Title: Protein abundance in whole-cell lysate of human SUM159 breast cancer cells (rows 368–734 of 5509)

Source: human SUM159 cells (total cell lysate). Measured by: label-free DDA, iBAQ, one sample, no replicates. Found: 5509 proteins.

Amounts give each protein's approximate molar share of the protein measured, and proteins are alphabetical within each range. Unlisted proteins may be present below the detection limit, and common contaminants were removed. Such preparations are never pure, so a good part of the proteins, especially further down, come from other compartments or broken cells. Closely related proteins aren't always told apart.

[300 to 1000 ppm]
gene,accession,annotated_in
AARS1,P49588,cytoplasm and nucleus
ABCE1,P61221,cytoplasm and mitochondrion
ACLY,P53396,cytoplasm and cytosol
ACP1,P24666,cytoplasm
ACTN1,P12814,cytoplasm and cytoskeleton
ACTR2,P61160,cytoplasm and cytoskeleton
ACTR3,P61158,cytoplasm and cytoskeleton
AHNAK,Q09666,nucleus
AIMP1,Q12904,nucleus and cytoplasm
AK2,P54819,mitochondrion
AKR1A1,P14550,cytoplasm and cytosol
ANP32E,Q9BTT0,cytoplasm and nucleus
ANPEP,P15144,cell membrane
ANXA6,P08133,cytoplasm and melanosome
ANXA7,P20073,
APEX1,P27695,nucleus and nucleolus
APRT,P07741,cytoplasm
ARF4,P18085,Golgi and membrane
ARL6IP5,O75915,endoplasmic reticulum and cell membrane
ARPC2,O15144,cytoplasm and cytoskeleton
ARPC3,O15145,cytoplasm and cytoskeleton
ASS1,P00966,cytoplasm and cytosol
ATIC,P31939,cytoplasm and cytosol
ATP1A1,P05023,cell membrane and basolateral cell membrane
ATP5F1EP2/ATP5F1E,Q5VTU8,mitochondrion
ATP5MG,O75964,mitochondrion
ATP5MJ,P56378,mitochondrion
ATP5PB,P24539,mitochondrion
ATP5PD,O75947,mitochondrion
B2M,P61769,secreted and cell surface
BLVRB,P30043,cytoplasm
BSG,P35613,melanosome and cell membrane
BTF3,P20290,cytoplasm and nucleus
BUB3,O43684,nucleus and chromosome
BZW2,Q9Y6E2,cytoplasm
CAND1,Q86VP6,cytoplasm and nucleus
CAPNS1,P04632,cytoplasm and cell membrane
CAPZA1,P52907,cytoplasm and cytoskeleton
CAV1,Q03135,Golgi and cell membrane
CAVIN1,Q6NZI2,membrane and caveola
CD44,P16070,cell membrane and cell projection
CD59,P13987,cell membrane and secreted
CDC37,Q16543,cytoplasm
CDK1,P06493,nucleus and cytoplasm
CLIC4,Q9Y696,cytoplasm and cytoskeleton
CMPK1,P30085,nucleus and cytoplasm
CORO1C,Q9ULV4,cell membrane and cell projection
COX5B,P10606,mitochondrion
COX7A2,P14406,mitochondrion
CSNK2A1/CSNK2A3,P68400,nucleus
CYB5R3,P00387,endoplasmic reticulum and mitochondrion
DARS1,P14868,cytoplasm and cytosol
DCTPP1,Q9H773,mitochondrion and nucleus
DDOST,P39656,endoplasmic reticulum
DHX15,O43143,nucleus and nucleolus
DHX9,Q08211,nucleus and nucleoplasm
DLD,P09622,mitochondrion and nucleus
DPYSL2,Q16555,cytoplasm and cytosol
DUT,P33316,nucleus and mitochondrion
DYNLL1,P63167,cytoplasm and cytoskeleton
ECHS1,P30084,mitochondrion
EEF1A2,Q05639,endoplasmic reticulum
EIF1/EIF1B,P41567,cytoplasm
EIF1AX,P47813,cytoplasm
EIF2S2,P20042,cytoplasm and cytosol
EIF3A,Q14152,cytoplasm
EIF3C/EIF3CL,Q99613,cytoplasm
EIF3E,P60228,cytoplasm and nucleus
EIF3I,Q13347,cytoplasm
EIF3J,O75822,cytoplasm
EIF3K,Q9UBQ5,nucleus and cytoplasm
EIF3L,Q9Y262,cytoplasm
EIF3M,Q7L2H7,cytoplasm
EIF4H,Q15056,cytoplasm and perinuclear region
EIF5,P55010,cytoplasm
EIF6,P56537,cytoplasm and nucleus
ELAVL1,Q15717,cytoplasm and nucleus
ELOVL1,Q9BW60,endoplasmic reticulum
EMD,P50402,nucleus
EPRS1,P07814,cytoplasm and cytosol
ESD,P10768,cytoplasm and cytoplasmic vesicle
ETFA,P13804,mitochondrion
ETFB,P38117,mitochondrion
FBL,P22087,nucleus and nucleolus
FH,P07954,mitochondrion and cytoplasm
FKBP4,Q02790,cytoplasm and cytosol
FKBP5,Q13451,cytoplasm and nucleus
FUS,P35637,nucleus
GANAB,Q14697,endoplasmic reticulum and Golgi
GLRX3,O76003,cytoplasm and cytosol
GNB2,P62879,cytoplasm and perinuclear region
GOT1,P17174,cytoplasm
GSPT1,P15170,
GSTO1,P78417,cytoplasm and cytosol
H3-3A,P84243,nucleus and chromosome
HADHB,P55084,mitochondrion and endoplasmic reticulum
HK1,P19367,mitochondrion and cytoplasm
HMGB3,O15347,nucleus and chromosome
HMGN4,O00479,nucleus
HMOX1,P09601,endoplasmic reticulum
HNRNPF,P52597,nucleus and nucleoplasm
HNRNPH3,P31942,nucleus
HSD17B10,Q99714,mitochondrion
HSPA4,P34932,cytoplasm
HSPH1,Q92598,cytoplasm
IDH3A,P50213,mitochondrion
IPO5,O00410,cytoplasm and nucleus
IPO7,O95373,cytoplasm and nucleus
IQGAP1,P46940,cell membrane and nucleus
KHDRBS1,Q07666,nucleus and cytoplasm
KHSRP,Q92945,nucleus and cytoplasm
KPNA2,P52292,cytoplasm and nucleus
KRT7,P08729,cytoplasm
LASP1,Q14847,cytoplasm and cell cortex
LGALS3,P17931,cytoplasm and nucleus
LRPPRC,P42704,mitochondrion and nucleus
LSM3,P62310,nucleus
LTA4H,P09960,cytoplasm
MAGEC2,Q9UBF1,cytoplasm and nucleus
MAGOHB,Q96A72,nucleus
MAPRE1,Q15691,cytoplasm and cytoskeleton
MATR3,P43243,nucleus
MCTS1/MCTS2,Q9ULC4,cytoplasm
MRTO4,Q9UKD2,nucleus and nucleolus
MTHFD1,P11586,cytoplasm
NAMPT,P43490,nucleus and cytoplasm
NAP1L4,Q99733,nucleus and cytoplasm
NARS1,O43776,cytoplasm
NEDD8,Q15843,nucleus
NNMT,P40261,cytoplasm
NOP56,O00567,nucleus and nucleolus
NOPCHAP1,Q8N5I9,nucleus
NUBP2,Q9Y5Y2,nucleus and cytoplasm
NUDT21,O43809,nucleus and cytoplasm
NUDT5,Q9UKK9,nucleus
OAT,P04181,mitochondrion
PAFAH1B2,P68402,cytoplasm
PARP1,P09874,chromosome and nucleus
PCBP1,Q15365,nucleus and cytoplasm
PCMT1,P22061,cytoplasm and cytosol
PDIA4,P13667,endoplasmic reticulum and melanosome
PFDN2,Q9UHV9,nucleus and cytoplasm
PFN2,C9J0J7,
PGRMC1,O00264,microsome membrane and smooth endoplasmic reticulum membrane
PLEC,Q15149,cytoplasm and cytoskeleton
PLIN3,O60664,lipid droplet and endosome membrane
PLS3,P13797,cytoplasm
PMVK,Q15126,cytoplasm and cytosol
PNP,P00491,cytoplasm
POLR2H,P52434,nucleus and nucleolus
PPP1CA,P62136,cytoplasm and nucleus
PRDX3,P30048,mitochondrion and cytoplasm
PRDX4,Q13162,cytoplasm and endoplasmic reticulum
PRKCSH,P14314,endoplasmic reticulum
PRPF19,Q9UMS4,nucleus and nucleoplasm
PSMA2,P25787,cytoplasm and nucleus
PSMB2,P49721,cytoplasm and nucleus
PSMB5,P28074,cytoplasm and nucleus
PSMB6,P28072,cytoplasm and nucleus
PSMC1,P62191,cytoplasm and nucleus
PSMC2,P35998,cytoplasm
PSMC4,P43686,cytoplasm and nucleus
PSMC5,P62195,cytoplasm and nucleus
PSMC6,P62333,cytoplasm and nucleus
PSMD11,O00231,nucleus and cytoplasm
PSMD13,Q9UNM6,
PSMD14,O00487,
PSMD2,Q13200,
PSMD3,O43242,
PSMD7,P51665,
PSME2,Q9UL46,
PSME3,P61289,nucleus and cytoplasm
PYGB,P11216,
RAB1A,P62820,Golgi and endoplasmic reticulum
RAB2A,P61019,endoplasmic reticulum and melanosome
RAD23B,P54727,nucleus and cytoplasm
RAP1B/RAP1BL,P61224,cell membrane and cytoplasm
RARS1,P54136,cytoplasm and cytosol
RBM8A,Q9Y5S9,nucleus and cytoplasm
RBMX,P38159,nucleus
RCN1,Q15293,endoplasmic reticulum
REEP5,Q00765,endoplasmic reticulum and sarcoplasmic reticulum membrane
REXO2,Q9Y3B8,mitochondrion and cytoplasm
RHOC,P08134,cell membrane and cleavage furrow
RNH1,P13489,cytoplasm and nucleus
RPN1,P04843,endoplasmic reticulum and melanosome
RPN2,P04844,endoplasmic reticulum
RPS17,P08708,cytoplasm and nucleus
RSL1D1,O76021,nucleus and nucleolus
RTRAF,Q9Y224,nucleus and cytoplasm
S100A13,Q99584,cytoplasm and secreted
SAR1A,Q9NR31,endoplasmic reticulum and Golgi
SARNP,P82979,nucleus
SDHA,P31040,mitochondrion
SEC61A1/SEC61A2,P61619,endoplasmic reticulum
SEPTIN2,Q15019,cytoplasm and cytoskeleton
SFXN1,Q9H9B4,mitochondrion
SKP1,P63208,
SLIRP,Q9GZT3,mitochondrion and nucleus
SND1,Q7KZF4,cytoplasm and nucleus
SNRPF,P62306,cytoplasm and cytosol
SNU13,P55769,nucleus and nucleolus
SNX3,O60493,early endosome and cytoplasmic vesicle
SOD2,P04179,mitochondrion
SPCS1,Q9Y6A9,endoplasmic reticulum
SRPRB,Q9Y5M8,endoplasmic reticulum
SRSF6,Q13247,nucleus
SRSF7,Q16629,nucleus and cytoplasm
SSR4,P51571,endoplasmic reticulum
ST13/ST13P5/ST13P4,P50502,cytoplasm
STRAP,Q9Y3F4,cytoplasm and nucleus
SUB1,P53999,nucleus
SURF4,O15260,endoplasmic reticulum and Golgi
TARDBP,Q13148,nucleus and cytoplasm
TARS1,P26639,cytoplasm
TECR,Q9NZ01,endoplasmic reticulum
TFRC,P02786,cell membrane and melanosome
TMEM33,P57088,endoplasmic reticulum and melanosome
TMSB10,P63313,cytoplasm and cytoskeleton
TMX1,Q9H3N1,endoplasmic reticulum and mitochondrion
TOMM5,Q8N4H5,mitochondrion
TOP1,P11387,nucleus and nucleolus
TPD52L2,O43399,
TRAP1,Q12931,mitochondrion
TRIM28,Q13263,nucleus
TRMT112,Q9UI30,nucleus and nucleoplasm
TUBB6,Q9BUF5,cytoplasm and cytoskeleton
TUBB8/TUBB8B,Q3ZCM7,cytoplasm and cytoskeleton
TUFT1,Q9NNX1,secreted
TXNRD1,Q16881,cytoplasm and nucleus
U2AF1,Q01081,nucleus
U2AF2,P26368,nucleus
UBE2V1,Q13404,nucleus
UQCR10,Q9UDW1,mitochondrion
UQCRB,P14927,mitochondrion
UQCRC1,P31930,mitochondrion
UQCRC2,P22695,mitochondrion
UQCRQ,O14949,mitochondrion
VAPA,Q9P0L0,endoplasmic reticulum and cell membrane
VBP1,P61758,cytoplasm and nucleus
VCL,P18206,cell membrane and cell junction
VDAC3,Q9Y277,mitochondrion and membrane
WDR1,O75083,cytoplasm and cytoskeleton
YARS1,P54577,cytoplasm and nucleus

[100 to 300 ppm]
symbol,accession,annotated_in
ACOT7,O00154,cytoplasm and cytosol
ADH5,P11766,cytoplasm
AIMP2,Q13155,cytoplasm and cytosol
ALDH18A1,P54886,mitochondrion
ARCN1,P48444,cytoplasm and Golgi
ARL1,P40616,Golgi and membrane
ARPC5,O15511,cytoplasm and cytoskeleton
ATP2A2,P16615,endoplasmic reticulum and sarcoplasmic reticulum membrane
BRIX1,Q8TDN6,nucleus and nucleolus
CAPN2,P17655,cytoplasm and cell membrane
CAPRIN1,Q14444,cytoplasm and cytoplasmic ribonucleoprotein granule
CD151,P48509,cell membrane
CISD1,Q9NZ45,mitochondrion
CLTA,P09496,cytoplasmic vesicle membrane and membrane
CMBL,Q96DG6,cytoplasm and cytosol
CNBP,P62633,nucleus and cytoplasm
COPA,P53621,cytoplasm and Golgi
COPB1,P53618,cytoplasm and Golgi
CPNE3,O75131,nucleus and cytoplasm
CSDE1,O75534,cytoplasm and stress granule
CTPS1,P17812,cytoplasm and cytosol
CTTN,Q14247,cytoplasm and cytoskeleton
CYB5A,P00167,endoplasmic reticulum and microsome membrane
DBI,P07108,endoplasmic reticulum and Golgi
DDB1,Q16531,cytoplasm and nucleus
DNAJA2,O60884,membrane
DNAJC8,O75937,nucleus
EDF1,O60869,cytoplasm and nucleus
EFTUD2,Q15029,nucleus
EIF3D,O15371,cytoplasm
EIF4B,P23588,
EIF4G1,E7EUU4,
ETF1,P62495,cytoplasm
FAM162A,Q96A26,mitochondrion
FARSA,Q9Y285,cytoplasm
FARSB,Q9NSD9,cytoplasm
FEN1,P39748,nucleus and nucleolus
FKBP3,Q00688,nucleus
FUBP1,Q96AE4,nucleus
GART,P22102,
GLUD1,P00367,mitochondrion and endoplasmic reticulum
GMPS,P49915,cytoplasm and cytosol
GNAI2,P04899,cytoplasm and cytoskeleton
GNPDA1,P46926,cytoplasm
GRHPR,Q9UBQ7,
HADHA,P40939,mitochondrion
HARS1,P12081,cytoplasm
HLA-A,P04439,cell membrane and endoplasmic reticulum
HMGA1,P17096,nucleus and chromosome
IARS1,P41252,cytoplasm and cytosol
IL18,Q14116,cytoplasm and cytosol
JPT1,Q9UK76,nucleus and cytoplasm
LLPH,Q9BRT6,nucleus and nucleolus
LMAN2,Q12907,endoplasmic reticulum and Golgi
MANF,P55145,secreted and endoplasmic reticulum
MAPK1,P28482,cytoplasm and cytoskeleton
MARCKS,P29966,cell membrane and cytoplasm
MCM3,P25205,nucleus and chromosome
MRPL12,B4DLN1,
NAA10,P41227,cytoplasm and nucleus
NAA15,A0A0B4J1W3,
NAA50,Q9GZZ1,cytoplasm and nucleus
NDUFA4,O00483,mitochondrion
NOP10,Q9NPE3,nucleus and nucleolus
NOP58,Q9Y2X3,nucleus and nucleolus
NUDT4B,A0A024RBG1,cytoplasm
OSTC,Q9NRP0,endoplasmic reticulum and membrane
PDAP1,Q13442,
PDCD6,O75340,endoplasmic reticulum and cytoplasmic vesicle
PDLIM1,O00151,cytoplasm and cytoskeleton
PFDN1,O60925,
PFDN5,Q99471,nucleus and cytoplasm
POLR2L,P62875,nucleus and nucleolus
PPIF,P30405,mitochondrion
PPP2CB,P62714,cytoplasm and nucleus
PRKDC,P78527,nucleus and nucleolus
PRMT5,O14744,cytoplasm and nucleus
PSAT1,Q9Y617,
PSMC3,P17980,cytoplasm and nucleus
PSMD12,O00232,
PSMD4,P55036,
PSMD8,P48556,
RAB10,P61026,cytoplasmic vesicle membrane and Golgi
RAB5C,P51148,cell membrane and early endosome membrane
RAB6A,P20340,Golgi and cytoplasmic vesicle
RANGAP1,P46060,cytoplasm and nucleus
RBM14,Q96PK6,nucleus and nucleolus
RBX1,P62877,cytoplasm and nucleus
RCC2,Q9P258,nucleus and nucleolus
RECQL,P46063,nucleus
RTCB,Q9Y3I0,nucleus and cytoplasm
S100A16,Q96FQ6,nucleus and nucleolus
SF1,Q15637,nucleus
SF3B3,Q15393,nucleus
SGTA,O43765,cytoplasm and nucleus
SLC25A11,Q02978,mitochondrion
SLC3A2,P08195,apical cell membrane and cell membrane
SNRNP70,P08621,nucleus and nucleoplasm
SNRPA,P09012,nucleus
SNRPA1,P09661,nucleus
SORD,Q00796,mitochondrion and cell projection
SRSF9,Q13242,nucleus
SSRP1,Q08945,nucleus and nucleolus
TIMM13,Q9Y5L4,mitochondrion
TLN1,Q9Y490,cell projection and ruffle membrane
TMED7,Q9Y3B3,endoplasmic reticulum and Golgi
TNPO1,Q92973,cytoplasm and nucleus
TOMM40,O96008,mitochondrion
TRIP13,Q15645,
TSPO,P30536,mitochondrion
TXNDC12,O95881,endoplasmic reticulum
TXNDC17,Q9BRA2,cytoplasm
TXNL1,O43396,cytoplasm and nucleus
UBQLN1,Q9UMX0,cytoplasm and nucleus
UQCRFS1/UQCRFS1P1,P47985,mitochondrion
USP14,P54578,cytoplasm and cell membrane
VARS1,P26640,
VAT1,Q99536,cytoplasm and mitochondrion
VPS29,Q9UBQ0,cytoplasm and membrane
WARS1,P23381,cytoplasm
XPO1,O14980,cytoplasm and nucleus
YTHDF2,Q9Y5A9,cytoplasm and cytosol
YWHAH,Q04917,